Bnip1 (Vesicle transport protein SEC20), Rattus norvegicus

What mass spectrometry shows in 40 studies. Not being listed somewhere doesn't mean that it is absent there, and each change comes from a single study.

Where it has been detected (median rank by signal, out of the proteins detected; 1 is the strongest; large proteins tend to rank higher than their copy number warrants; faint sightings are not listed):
• lateral septum  no. 1400 of 3800 (1 study)
• heart ventricle  no. 1100 of 2100 (1 study)
• prostate  no. 1600 of 3900 (1 study)
• spinal cord  no. 2200 of 6200 (3 studies, 1300 to 3300)
• left ventricle  no. 2100 of 5400 (1 study)
• right atrium  no. 2200 of 5700 (1 study)
• INS-1 832/13 cells  no. 1700 of 3200 (1 study)
• right ventricle  no. 2200 of 5300 (1 study)
• left atrium  no. 2300 of 5600 (1 study)
• heart left ventricle  no. 1800 of 3400 (3 studies, 1700 to 2300)
• cerebellum molecular layer  no. 2200 of 5100 (1 study)
• hippocampus  no. 2800 of 8000 (3 studies, 2400 to 3300)
• cerebellar white matter  no. 2200 of 4900 (1 study)
• cardiomyocytes  no. 2100 of 4000 (1 study)
• INS-1E cells  no. 3400 of 10000 (1 study)
• liver  no. 2200 of 4100 (3 studies, 1900 to 2800)
• kidney tubules  no. 2700 of 5900 (1 study)
• primitive heart tube  no. 3000 of 7100 (1 study)
• NR8383 cells  no. 2800 of 6000 (1 study)
• bone marrow mesenchymal stromal cells  no. 3100 of 7300 (1 study)
• glomerulus  no. 2900 of 6200 (1 study)
• R28 cells  no. 2400 of 4200 (1 study)
• heart  no. 2500 of 4400 (7 studies, 1200 to 2800)
• cultured neuronal cells  no. 3000 of 6300 (1 study)
• heart primordium  no. 3300 of 7200 (1 study)
• medial prefrontal cortex  no. 2900 of 4500 (1 study)
• kidney  no. 3900 of 7600 (2 studies, 3400 to 4400)
• neurointermediate lobe of pituitary  no. 3800 of 7300 (2 studies, 3700 to 4000)
• frontal cortex  no. 3800 of 6700 (1 study)

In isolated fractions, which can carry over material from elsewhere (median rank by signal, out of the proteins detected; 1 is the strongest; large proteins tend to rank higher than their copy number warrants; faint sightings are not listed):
• L6 myoblasts, membranes  no. 710 of 6200 (1 study)
• brain, synaptic vesicles  no. 660 of 3200 (1 study)
• INS-1E cells, membranes  no. 2000 of 9300 (1 study)

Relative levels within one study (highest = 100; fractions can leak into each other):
• fractions of INS-1E cells: membranes 100, whole 47, nucleus 18, cytoplasm 6

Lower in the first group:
• 7-day myotubes vs undifferentiated myoblasts — membrane-enriched fraction of rat L6 myoblast cell line differentiated into myotubes — 1.4x (n=3)
• 3D spheroid culture vs 2D monolayer culture — primary cells from DMBA-induced mammary tumours of female Wistar rats, expanded in culture — 1.5x (n=5)

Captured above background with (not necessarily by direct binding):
• UV crosslinking vs no UV, after pacSph labelling — streptavidin pull-downs of pacSph-labelled sphingolipid-protein complexes from Sgpl1-knockout rat Ins1E cells — 3.4x (n=4, technical repeats)

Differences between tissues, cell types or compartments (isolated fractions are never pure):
• cytoplasm vs total lysate — Rattus norvegicus INS-1E cells — 9.4x lower (n=3)
• membrane fraction vs total lysate — Rattus norvegicus INS-1E cells — 1.7x higher (n=3)
• nucleus vs total lysate — Rattus norvegicus INS-1E cells — 2.7x lower (n=3)